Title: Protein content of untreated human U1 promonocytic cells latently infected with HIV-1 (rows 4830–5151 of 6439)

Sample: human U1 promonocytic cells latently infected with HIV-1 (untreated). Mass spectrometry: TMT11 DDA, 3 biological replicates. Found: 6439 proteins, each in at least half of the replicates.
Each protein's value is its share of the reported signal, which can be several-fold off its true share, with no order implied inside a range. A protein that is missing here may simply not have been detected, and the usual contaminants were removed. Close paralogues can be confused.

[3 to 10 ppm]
Alpha/beta hydrolase domain-containing protein 17B (ABHD17B); Acyl-CoA dehydrogenase family member 10 (ACAD10); Gamma-adducin (ADD3); AFG1-like ATPase (AFG1L); Arf-GAP with GTPase, ANK repeat and PH domain-containing protein 2 (AGAP2); Aldo-keto reductase family 7 member A3 (AKR7A3); RAC-alpha serine/threonine-protein kinase (AKT1); Proline-rich AKT1 substrate 1 (AKT1S1).
Nuclear protein AMMECR1 (AMMECR1); Anaphase-promoting complex subunit 16 (ANAPC16); Serine/threonine-protein phosphatase 6 regulatory ankyrin repeat subunit C (ANKRD52); Anoctamin-10 (ANO10); AT-rich interactive domain-containing protein 4A (ARID4A); Aspartyl/asparaginyl beta-hydroxylase (ASPH); Isoaspartyl peptidase/L-asparaginase (ASRGL1); Cysteine protease ATG4C (ATG4C).
Phospholipid-transporting ATPase IG (ATP11C); Sodium/potassium-transporting ATPase subunit alpha-3 (ATP1A3); Mitochondrial inner membrane protease ATP23 homolog (ATP23); Plasma membrane calcium-transporting ATPase 2 (ATP2B2); V-type proton ATPase subunit S1 (ATP6AP1); Probable phospholipid-transporting ATPase IIB (ATP9B); Ataxin-7-like protein 3B (ATXN7L3B); Bromodomain adjacent to zinc finger domain protein 2A (BAZ2A).
BCL11 transcription factor A (BCL11A); Apoptosis regulator Bcl-2 (BCL2); Bcl-2-like protein 1 (BCL2L1); BCL-6 corepressor (BCOR); Myc box-dependent-interacting protein 1 (BIN1); Biogenesis of lysosome-related organelles complex 1 subunit 4 (BLOC1S4); Bridge-like lipid transfer protein family member 3B (BLTP3B); Fanconi anemia group J protein (BRIP1).
UPF0235 protein C15orf40 (C15orf40); Uncharacterized protein C1orf198 (C1orf198); Calcium-binding and coiled-coil domain-containing protein 1 (CALCOCO1); Coiled-coil domain-containing protein 167 (CCDC167); Coiled-coil domain-containing protein 32 (CCDC32); Thyroid transcription factor 1-associated protein 26 (CCDC59); Myeloid cell surface antigen CD33 (CD33); Hsp90 co-chaperone Cdc37-like 1 (CDC37L1).
Centromere-associated protein E (CENPE); Centrosomal protein 43 (CEP43); Centrosomal protein of 44 kDa (CEP44); Ceramide synthase 5 (CERS5); Cilia- and flagella-associated protein 44 (CFAP44); Coiled-coil-helix-coiled-coil-helix domain-containing protein 5 (CHCHD5); Corepressor interacting with RBPJ 1 (CIR1); C-type lectin domain family 11 member A (CLEC11A).
Tetranectin (CLEC3B); Calmegin (CLGN); CCR4-NOT transcription complex subunit 4 (CNOT4); Cytochrome c oxidase assembly factor 1 homolog (COA1); Ubiquinone biosynthesis monooxygenase COQ6, mitochondrial (COQ6); Atypical kinase COQ8B, mitochondrial (COQ8B); Protein cereblon (CRBN); CREB-regulated transcription coactivator 2 (CRTC2).
Centrosome and spindle pole-associated protein 1 (CSPP1); Di-N-acetylchitobiase (CTBS); CXXC-type zinc finger protein 1 (CXXC1); Cytochrome b5 (CYB5A); Cytochrome P450 2S1 (CYP2S1); D-2-hydroxyglutarate dehydrogenase, mitochondrial (D2HGDH); Dystroglycan 1 (DAG1); DDB1- and CUL4-associated factor 11 (DCAF11).
DDB1- and CUL4-associated factor 16 (DCAF16); DENN domain-containing protein 4B (DENND4B); DEP domain-containing mTOR-interacting protein (DEPTOR); Dehydrogenase/reductase SDR family member 1 (DHRS1); Probable ATP-dependent RNA helicase DHX35 (DHX35); DmX-like protein 1 (DMXL1); DnaJ homolog subfamily C member 12 (DNAJC12); DnaJ homolog subfamily C member 5 (DNAJC5).
Kinetochore-associated protein DSN1 homolog (DSN1); E3 ubiquitin-protein ligase DTX3L (DTX3L); Cytoplasmic dynein 2 heavy chain 1 (DYNC2H1); EEF1A lysine methyltransferase 2 (EEF1AKMT2); EEF1A lysine methyltransferase 4 (EEF1AKMT4); Endonuclease/exonuclease/phosphatase family domain-containing protein 1 (EEPD1); EH domain-binding protein 1-like protein 1 (EHBP1L1); Very long chain fatty acid elongase 5 (ELOVL5).
ER membrane protein complex subunit 4 (EMC4); Endoplasmic reticulum-Golgi intermediate compartment protein 1 (ERGIC1); Serine protease FAM111A (FAM111A); Protein FAM210A (FAM210A); F-box/WD repeat-containing protein 11 (FBXW11); Tyrosine-protein kinase Fes/Fps (FES); Peptidyl-prolyl cis-trans isomerase FKBP7 (FKBP7); FK506-binding protein-like (FKBPL).
Formin-binding protein 4 (FNBP4); Folylpolyglutamate synthase, mitochondrial (FPGS); Galactose-1-phosphate uridylyltransferase (GALT); Intron Large complex component GCFC2 (GCFC2); Ganglioside-induced differentiation-associated protein 1 (GDAP1); Gem-associated protein 8 (GEMIN8); GRB10-interacting GYF protein 1 (GIGYF1); Glucocorticoid modulatory element-binding protein 1 (GMEB1).
GMP reductase 1 (GMPR); Golgi membrane protein 1 (GOLM1); Golgi SNAP receptor complex member 2 (GOSR2); Golgi pH regulator B (GPR89B); General transcription factor IIH subunit 5 (GTF2H5); GTP-binding protein 10 (GTPBP10); Histone deacetylase 8 (HDAC8); Hypoxia-inducible factor 1-alpha inhibitor (HIF1AN).
Biotin--protein ligase (HLCS); SWI/SNF-related matrix-associated actin-dependent regulator of chromatin subfamily E member 1-related (HMG20B); Putative heat shock protein HSP 90-alpha A4 (HSP90AA4P); Iron-sulfur cluster assembly factor IBA57, mitochondrial (IBA57); Inhibitor of Bruton tyrosine kinase (IBTK); Gamma-interferon-inducible lysosomal thiol reductase (IFI30); Antiviral innate immune response effector IFIT1 (IFIT1); Intraflagellar transport protein 74 homolog (IFT74).
Insulin-like growth factor-binding protein 7 (IGFBP7); Interleukin-18 receptor 1 (IL18R1); INO80 complex subunit E (INO80E); Inositol polyphosphate 1-phosphatase (INPP1); IQ calmodulin-binding motif-containing protein 1 (IQCB1); Inositol 1,4,5-triphosphate receptor associated 2 (IRAG2); Interleukin-1 receptor-associated kinase 1 (IRAK1); Interleukin-1 receptor-associated kinase 3 (IRAK3).
Probable E3 ubiquitin-protein ligase IRF2BPL (IRF2BPL); Inositol 1,4,5-trisphosphate receptor-interacting protein (ITPRIP); Intersectin-1 (ITSN1); Influenza virus NS1A-binding protein (IVNS1ABP); KN motif and ankyrin repeat domain-containing protein 2 (KANK2); BTB/POZ domain-containing protein KCTD15 (KCTD15); Lysine-specific demethylase 6A (KDM6A); Uncharacterized protein KIAA2013 (KIAA2013).
Kinesin-like protein KIF18B (KIF18B); Kinesin-like protein KIF9 (KIF9); Krueppel-like factor 16 (KLF16); GTPase KRas (KRAS); Kinase suppressor of Ras 2 (KSR2); Ragulator complex protein LAMTOR3 (LAMTOR3); DNA ligase 4 (LIG4); LIM domain kinase 2 (LIMK2).
VIP36-like protein (LMAN2L); Lysophospholipid acyltransferase 5 (LPCAT3); Leucine-rich repeat-containing protein 41 (LRRC41); Volume-regulated anion channel subunit LRRC8A (LRRC8A); Macoilin (MACO1); Mitogen-activated protein kinase kinase kinase 2 (MAP3K2); Mitogen-activated protein kinase kinase kinase kinase 2 (MAP4K2); NADP-dependent malic enzyme, mitochondrial (ME3).
Mediator of RNA polymerase II transcription subunit 10 (MED10); Mediator of RNA polymerase II transcription subunit 11 (MED11); Mediator of RNA polymerase II transcription subunit 31 (MED31); tRNA N(3)-cytidine methyltransferase METTL2B (METTL2B); Alpha-1,3-mannosyl-glycoprotein 2-beta-N-acetylglucosaminyltransferase (MGAT1); Alpha-1,6-mannosyl-glycoprotein 2-beta-N-acetylglucosaminyltransferase (MGAT2); Mitochondrial genome maintenance exonuclease 1 (MGME1); Methylated-DNA--protein-cysteine methyltransferase (MGMT).
E3 ubiquitin-protein ligase MIB1 (MIB1); Mitochondrial dynamics protein MIEF1 (MIEF1); MIF4G domain-containing protein (MIF4GD); Protein MIS12 homolog (MIS12); MIT domain-containing protein 1 (MITD1); MAP kinase-interacting serine/threonine-protein kinase 1 (MKNK1); Myeloid leukemia factor 2 (MLF2); ER membrane protein complex subunit 5 (MMGT1).
Protein MMS22-like (MMS22L); Myosin phosphatase Rho-interacting protein (MPRIP); Large ribosomal subunit protein mL52 (MRPL52); Small ribosomal subunit protein uS11m (MRPS11); Myocardin-related transcription factor A (MRTFA); Metastasis-associated protein MTA3 (MTA3); Phosphatidylinositol-3-phosphate phosphatase MTMR1 (MTMR1); Myb-related protein B (MYBL2).
Myosin-8 (MYH8); N-alpha-acetyltransferase 40 (NAA40); NCK-interacting protein with SH3 domain (NCKIPSD); Nuclear receptor coactivator 6 (NCOA6); NADH dehydrogenase [ubiquinone] iron-sulfur protein 4, mitochondrial (NDUFS4); Nectin-2 (NECTIN2); Serine/threonine-protein kinase Nek6 (NEK6); Nuclear transcription factor Y subunit beta (NFYB).
NHS-like protein 1 (NHSL1); BOS complex subunit NOMO1 (NOMO1); Nuclear receptor 2C2-associated protein (NR2C2AP); Non-structural maintenance of chromosomes element 4 homolog A (NSMCE4A); 5-cytosine rRNA methyltransferase NSUN4 (NSUN4); 5'-nucleotidase domain-containing protein 2 (NT5DC2); Endonuclease III-like protein 1 (NTHL1); Nucleotide triphosphate diphosphatase NUDT15 (NUDT15).
Bis(5'-nucleosyl)-tetraphosphatase [asymmetrical] (NUDT2); Nucleoporin NUP42 (NUP42); 2'-5'-oligoadenylate synthase 2 (OAS2); Protein odr-4 homolog (ODR4); Origin recognition complex subunit 6 (ORC6); Oxysterol-binding protein-related protein 11 (OSBPL11); Oxidoreductase-like domain-containing protein 1 (OXLD1); Poly(A) polymerase gamma (PAPOLG).
Poly(ADP-ribose) glycohydrolase (PARG); Protein mono-ADP-ribosyltransferase PARP10 (PARP10); Pre-B-cell leukemia transcription factor-interacting protein 1 (PBXIP1); Peptide deformylase, mitochondrial (PDF); All trans-polyprenyl-diphosphate synthase PDSS1 (PDSS1); PDZ domain-containing protein 8 (PDZD8); Glucose 1,6-bisphosphate synthase (PGM2L1); PHD finger protein 20-like protein 1 (PHF20L1).
Phosphatidylinositol 4-kinase type 2-alpha (PI4K2A); Phosphatidylinositol 4-kinase type 2-beta (PI4K2B); GPI-anchor transamidase component PIGU (PIGU); Phosphatidylinositol 4,5-bisphosphate 3-kinase catalytic subunit alpha isoform (PIK3CA); Phosphatidylinositol 3-kinase regulatory subunit beta (PIK3R2); Phosphatidylinositol 4-phosphate 5-kinase type-1 alpha (PIP5K1A); PITH domain-containing protein 1 (PITHD1); Serine/threonine-protein kinase N2 (PKN2).
Proteolipid protein 2 (PLP2); Pogo transposable element with KRAB domain (POGK); DNA-directed RNA polymerases I, II, and III subunit RPABC4 (POLR2K); Protein phosphatase 1 regulatory subunit 3D (PPP1R3D); Serine/threonine-protein phosphatase 2A 56 kDa regulatory subunit alpha isoform (PPP2R5A); Serine/threonine-protein phosphatase 6 regulatory subunit 2 (PPP6R2); Inactive tyrosine-protein kinase PRAG1 (PRAG1); 5'-AMP-activated protein kinase subunit beta-1 (PRKAB1).
PRKR-interacting protein 1 (PRKRIP1); Exopolyphosphatase PRUNE1 (PRUNE1); Prostamide/prostaglandin F synthase (PRXL2B); Pseudouridylate synthase PUS7L (PUS7L); Sulfhydryl oxidase 1 (QSOX1); Guanine nucleotide exchange factor for Rab-3A (RAB3IL1); Ras-related C3 botulinum toxin substrate 3 (RAC3); Helicase ARIP4 (RAD54L2).
Cell cycle checkpoint control protein RAD9A (RAD9A); Ran-binding protein 6 (RANBP6); RNA-binding protein 7 (RBM7); RAB11-binding protein RELCH (RELCH); Refilin-B (RFLNB); Man(5)GlcNAc(2)-PP-dolichol translocation protein RFT1 (RFT1); E3 ubiquitin-protein ligase RNF31 (RNF31); Ribosomal protein uL30-like (RPL7L1).
Ribonuclease P protein subunit p14 (RPP14); Ras-responsive element-binding protein 1 (RREB1); Ribonucleoside-diphosphate reductase subunit M2 B (RRM2B); RING1 and YY1-binding protein (RYBP); Short coiled-coil protein (SCOC); Secernin-3 (SCRN3); Protein transport protein Sec61 subunit beta (SEC61B); Sentrin-specific protease 3 (SENP3).
Secretion-regulating guanine nucleotide exchange factor (SERGEF); Probable helicase senataxin (SETX); SH3 domain-binding protein 2 (SH3BP2); Sialic acid-binding Ig-like lectin 7 (SIGLEC7); Serine/threonine-protein kinase SIK3 (SIK3); NAD-dependent protein deacylase sirtuin-6 (SIRT6); Peroxisomal membrane protein PMP34 (SLC25A17); Mitochondrial basic amino acids transporter (SLC25A29).
Zinc transporter 7 (SLC30A7); Solute carrier family 35 member F6 (SLC35F6); Ribosome biogenesis protein SLX9 homolog (SLX9); Nonsense-mediated mRNA decay factor SMG7 (SMG7); Small integral membrane protein 20 (SMIM20); Superoxide dismutase [Mn], mitochondrial (SOD2); Son of sevenless homolog 1 (SOS1); Sp110 nuclear body protein (SP110).
Sphingosine kinase 1 (SPHK1); Spindlin interactor and repressor of chromatin-binding protein (SPINDOC); Signal peptide peptidase-like 2A (SPPL2A); Protein SPT2 homolog (SPTY2D1); StAR-related lipid transfer protein 7, mitochondrial (STARD7); Syntaxin-binding protein 5-like (STXBP5L); Synaptogyrin-1 (SYNGR1); Synaptotagmin-like protein 1 (SYTL1).
TGF-beta-activated kinase 1 and MAP3K7-binding protein 2 (TAB2); Transcription initiation factor TFIID subunit 12 (TAF12); Transcription initiation factor TFIID subunit 8 (TAF8); Transmembrane anterior posterior transformation protein 1 homolog (TAPT1); RISC-loading complex subunit TARBP2 (TARBP2); TBC1 domain family member 23 (TBC1D23); TBC domain-containing protein kinase-like protein (TBCK); TATA box-binding protein-like 1 (TBPL1).
52 kDa repressor of the inhibitor of the protein kinase (THAP12); Transmembrane protein 192 (TMEM192); Transmembrane protein 201 (TMEM201); Membralin (TMEM259); Cell cycle control protein 50A (TMEM30A); Transmembrane protein 87A (TMEM87A); Thiol S-methyltransferase TMT1B (TMT1B); Tumor necrosis factor ligand superfamily member 13B (TNFSF13B).
Torsin-3A (TOR3A); Thiopurine S-methyltransferase (TPMT); TRAF-type zinc finger domain-containing protein 1 (TRAFD1); Trafficking protein particle complex subunit 1 (TRAPPC1); E3 ubiquitin-protein ligase TRIM69 (TRIM69); tRNA methyltransferase 10 homolog A (TRMT10A); Mitochondrial tRNA-specific 2-thiouridylase 1 (TRMU); Tetratricopeptide repeat protein 33 (TTC33).
Tubulin alpha chain-like 3 (TUBAL3); Twinkle mtDNA helicase (TWNK); Thioredoxin-like protein 4B (TXNL4B); Thymidine phosphorylase (TYMP); Ubiquitin-conjugating enzyme E2 D2 (UBE2D2); Uracil phosphoribosyltransferase homolog (UPRT); Ubiquinol-cytochrome c reductase complex assembly factor 1 (UQCC1); Upstream stimulatory factor 1 (USF1).
Ubiquitin carboxyl-terminal hydrolase 32 (USP32); Vascular endothelial zinc finger 1 (VEZF1); Transcription cofactor vestigial-like protein 4 (VGLL4); Actin-binding protein WASF1 (WASF1); WW domain-binding protein 4 (WBP4); GATOR2 complex protein WDR59 (WDR59); Ubiquitin thioesterase OTU1 (YOD1); Zinc finger and BTB domain-containing protein 11 (ZBTB11).
Transcriptional regulator Kaiso (ZBTB33); rRNA N(6)-adenosine-methyltransferase ZCCHC4 (ZCCHC4); Zinc finger CCHC domain-containing protein 9 (ZCCHC9); Palmitoyltransferase ZDHHC13 (ZDHHC13); Palmitoyltransferase ZDHHC17 (ZDHHC17); AN1-type zinc finger protein 3 (ZFAND3); Zinc finger CCCH-type with G patch domain-containing protein (ZGPAT); Zinc fingers and homeoboxes protein 1 (ZHX1).
Zinc finger MYND domain-containing protein 11 (ZMYND11); Zinc finger protein 106 (ZNF106); Zinc finger protein 148 (ZNF148); Zinc finger protein 185 (ZNF185); Zinc finger protein 281 (ZNF281); Zinc finger protein 346 (ZNF346); Zinc finger protein 428 (ZNF428); Zinc finger protein 516 (ZNF516).
Zinc finger protein 592 (ZNF592); Zinc finger protein 830 (ZNF830).